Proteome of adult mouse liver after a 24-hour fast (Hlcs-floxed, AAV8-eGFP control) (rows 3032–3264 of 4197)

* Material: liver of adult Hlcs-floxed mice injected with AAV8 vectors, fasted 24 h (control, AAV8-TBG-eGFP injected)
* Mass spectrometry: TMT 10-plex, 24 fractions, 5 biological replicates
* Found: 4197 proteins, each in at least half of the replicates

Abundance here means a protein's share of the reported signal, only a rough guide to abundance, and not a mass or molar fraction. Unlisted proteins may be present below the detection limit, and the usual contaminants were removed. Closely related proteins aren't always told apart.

rank	id	accession	amount (ppm)
3032	XP_006524196.1	XP_006524196.1	24
3033	XP_006527247.1	XP_006527247.1	24
3034	Ankrd28	XP_006518432.1	24
3035	Soat2	O88908	24
3036	Kif5c	P28738	24
3037	Epx	P49290	24
3038	Ncbp1	Q3UYV9	24
3039	Csnk2a2	O54833	24
3040	Stk25	Q9Z2W1	24
3041	XP_036021959.1	XP_036021959.1	24
3042	Sik3	Q6P4S6	24
3043	Morf4l1	P60762	24
3044	Smarca2	XP_006527345.1	24
3045	Scd1	P13516	24
3046	Dnajb2	Q9QYI5	24
3047	XP_006523926.1	XP_006523926.1	24
3048	XP_017176143.1	XP_017176143.1	24
3049	Ppp1r10	Q80W00	24
3050	Wdr89	Q9D0R9	24
3051	Dlg3	XP_006528186.1	24
3052	Mrpl21	Q9D1N9	24
3053	Slc7a6os	Q7TPE5	24
3054	Hnf4a	P49698	24
3055	Pi4k2a	Q2TBE6	24
3056	Slc1a2	P43006	24
3057	Rps29	P62274	24
3058	Mrpl40	Q9Z2Q5	24
3059	Enpp5	Q9EQG7	24
3060	Nup93	Q8BJ71	24
3061	Otud4	B2RRE7	24
3062	Ccdc91	Q9D8L5	24
3063	Acsl4	Q9QUJ7	23
3064	Pea15	Q62048	23
3065	XP_030099969.1	XP_030099969.1	23
3066	Taf15	NP_081703.1	23
3067	XP_006510025.1	XP_006510025.1	23
3068	Ago3	Q8CJF9	23
3069	Mapk6	Q61532	23
3070	Oard1	Q8R5F3	23
3071	Hdgfl3	Q9JMG7	23
3072	Mien1	Q9CQ86	23
3073	Ppp1r21	Q3TDD9	23
3074	Tmem160	Q9D938	23
3075	Eif2d	Q61211	23
3076	Nfia	Q02780	23
3077	Osgep	Q8BWU5	23
3078	Wasl	Q91YD9	23
3079	Ddx39a	Q8VDW0	23
3080	XP_017169351.1	XP_017169351.1	23
3081	Tmx2	Q9D710	23
3082	Ctif	XP_006526030.1	23
3083	Exosc6	Q8BTW3	23
3084	Ddx23	NP_001074450.1	23
3085	Sfxn2	Q925N2	23
3086	Dis3	Q9CSH3	23
3087	Ipo4	Q8VI75	23
3088	Smim12	Q78RX3	23
3089	Commd7	Q8BG94	23
3090	Agps	Q8C0I1	23
3091	Parp12	Q8BZ20	23
3092	Hk3	Q3TRM8	23
3093	Ptpn1	P35821	23
3094	Map2k3	O09110	23
3095	Tsnax	Q9QZE7	23
3096	Cdh2	P15116	23
3097	Vkorc1l1	Q6TEK5	23
3098	Sirt1	Q923E4	23
3099	Sdr42e1	Q9D665	23
3100	Qsox1	Q8BND5	23
3101	Hspa12a	Q8K0U4	22
3102	Tmem208	Q9CR96	22
3103	XP_011238139.1	XP_011238139.1	22
3104	Mocs3	A2BDX3	22
3105	Slc4a1ap	NP_033232.2	22
3106	Gpr107	Q8BUV8	22
3107	Mtor	Q9JLN9	22
3108	Syvn1	Q9DBY1	22
3109	Lamtor1	Q9CQ22	22
3110	Bcar1	Q61140	22
3111	Tomm22	Q9CPQ3	22
3112	XP_017175242.1	XP_017175242.1	22
3113	Bud31	Q6PGH1	22
3114	Tcirg1	NP_058617.3	22
3115	Esam	Q925F2	22
3116	Xrn2	Q9DBR1	22
3117	Bnip3	O55003	22
3118	Gde1	Q9JL56	22
3119	Sh3bgrl2	Q8BG73	22
3120	Nmnat3	Q99JR6	22
3121	Hgsnat	Q3UDW8	22
3122	C1s1	XP_011239706.1	22
3123	Ang	P21570	22
3124	Prxl2b	Q9DB60	22
3125	Tcn2	O88968	22
3126	Pds5b	XP_006504964.1	22
3127	Iws1	Q8C1D8	22
3128	XP_006536238.2	XP_006536238.2	22
3129	Lpgat1	XP_006497216.1	22
3130	Znf330	Q922H9	22
3131	Basp1	Q91XV3	22
3132	XP_030105834.1	XP_030105834.1	22
3133	Safb	NP_001361548.1	22
3134	Commd4	Q9CQ02	22
3135	Tmem106b	Q80X71	22
3136	ATP6	YP_220555.1	22
3137	Lmnb2	P21619	22
3138	Tpk1	Q9R0M5	22
3139	Rdh1	NP_536684.2	22
3140	Bst2	Q8R2Q8	21
3141	XP_017173500.1	XP_017173500.1	21
3142	Niban1	Q3UW53	21
3143	Tlcd2	Q8VC26	21
3144	Chmp2b	Q8BJF9	21
3145	Rsl1d1	Q8BVY0	21
3146	Abhd3	Q91ZH7	21
3147	Tlcd4	Q8CGF5	21
3148	Polr2b	Q8CFI7	21
3149	Snupn	Q80W37	21
3150	Pus1	NP_001020732.1	21
3151	Prkacb	P68181	21
3152	NP_001366099.1	NP_001366099.1	21
3153	Exoc4	O35382	21
3154	Hnrnpll	Q921F4	21
3155	Smarcc1	P97496	21
3156	Cnot9	Q9JKY0	21
3157	XP_036014946.1	XP_036014946.1	21
3158	Ifnar2	O35664	21
3159	Osbpl1a	Q91XL9	21
3160	Tmx4	Q8C0L0	21
3161	Hook1	Q8BIL5	21
3162	XP_006498771.1	XP_006498771.1	21
3163	Lyrm9	Q3UN90	21
3164	Lin7c	O88952	21
3165	Trim14	Q8BVW3	21
3166	Galnt1	O08912	21
3167	Ncbp2	Q9CQ49	21
3168	Crlf3	Q9Z2L7	21
3169	NP_001365800.1	NP_001365800.1	21
3170	Ssr4	NP_001159952.1	21
3171	Zftraf1	P0DW87	21
3172	Efr3a	Q8BG67	21
3173	Ube2d2	P62838	21
3174	Abcf3	Q8K268	21
3175	Rps6ka1	NP_001365809.1	21
3176	Rbm25	XP_006516228.1	21
3177	Nudt3	Q9JI46	21
3178	Slc27a4	Q91VE0	20
3179	Ndufaf3	Q9JKL4	20
3180	Eaf1	Q9D4C5	20
3181	Slc29a1	Q9JIM1	20
3182	Vps13d	XP_006538867.1	20
3183	Trim21	NP_033303.3	20
3184	Bhmt2	Q91WS4	20
3185	Csf1r	P09581	20
3186	C2	P21180	20
3187	2900026A02Rik	XP_006534999.1	20
3188	XP_030109618.1	XP_030109618.1	20
3189	Pex16	Q91XC9	20
3190	Tmem30b	Q8BHG3	20
3191	Ltn1	Q6A009	20
3192	XP_006501794.1	XP_006501794.1	20
3193	Nfkb1	P25799	20
3194	Ptcd3	Q14C51	20
3195	Cyp4f14	Q9EP75	20
3196	XP_030102767.1	XP_030102767.1	20
3197	XP_030108295.1	XP_030108295.1	20
3198	Tmem141	A2AJB2	20
3199	Mrps30	Q9D0G0	20
3200	Lamtor2	Q9JHS3	20
3201	XP_036012317.1	XP_036012317.1	20
3202	Cpb2	Q9JHH6	20
3203	Tbl1x	Q9QXE7	20
3204	Cnst	Q8CBC4	20
3205	Ppp2r2a	Q6P1F6	20
3206	Riok3	Q9DBU3	20
3207	Pdk4	O70571	20
3208	Yars2	Q8BYL4	20
3209	Ube4a	XP_011240696.1	20
3210	Acsm2	Q8K0L3	20
3211	Arfgef1	G3X9K3	20
3212	XP_017170662.1	XP_017170662.1	20
3213	Gtf2a2	Q80ZM7	20
3214	XP_006503239.1	XP_006503239.1	20
3215	Ppil3	Q9D6L8	20
3216	Unc45a	Q99KD5	20
3217	Kctd12	Q6WVG3	20
3218	LOC110312338	NP_001344749.1	20
3219	Mthfd1l	Q3V3R1	20
3220	Rab17	P35292	20
3221	Ddah2	Q99LD8	20
3222	Rap2c	Q8BU31	20
3223	XP_006497754.1	XP_006497754.1	20
3224	Igfbp7	NP_001152990.1	20
3225	Nek7	Q9ES74	19
3226	Supt6h	Q62383	19
3227	Atp6v1h	Q8BVE3	19
3228	Rhob	P62746	19
3229	Pitpnc1	Q8K4R4	19
3230	Gorasp1	Q91X51	19
3231	Ccar2	Q8VDP4	19
3232	Nnmt	XP_036010576.1	19
3233	Znfx1	Q8R151	19
3234	Exosc5	Q9CRA8	19
3235	Ppp1cc	P63087	19
3236	Ubxn6	Q99PL6	19
3237	Rilp	Q5ND29	19
3238	Ifi44	Q8BV66	19
3239	Limd2	Q8BGB5	19
3240	Atpaf1	NP_851383.2	19
3241	Brd3	Q8K2F0	19
3242	XP_011240406.1	XP_011240406.1	19
3243	Arhgef12	NP_081420.2	19
3244	XP_006531590.1	XP_006531590.1	19
3245	Rcc1	NP_001184011.1	19
3246	Cd99l2	XP_006527949.1	19
3247	Rbms3	Q8BWL5	19
3248	Rbm28	Q8CGC6	19
3249	Srek1	Q8BZX4	19
3250	XP_006503581.1	XP_006503581.1	19
3251	Coq5	Q9CXI0	19
3252	XP_006518139.1	XP_006518139.1	19
3253	XP_006532609.1	XP_006532609.1	19
3254	XP_030109620.1	XP_030109620.1	19
3255	Dpagt1	P42867	19
3256	NP_001365823.1	NP_001365823.1	19
3257	Iigp1b	NP_001013850.1	19
3258	Tgtp2	NP_035709.3	18
3259	Ssu72	Q9CY97	18
3260	Vps35l	Q8BWQ6	18
3261	Itgal	P24063	18
3262	XP_017177874.1	XP_017177874.1	18
3263	Mrps33	Q9D2R8	18
3264	Slc22a28	NP_001013842.2	18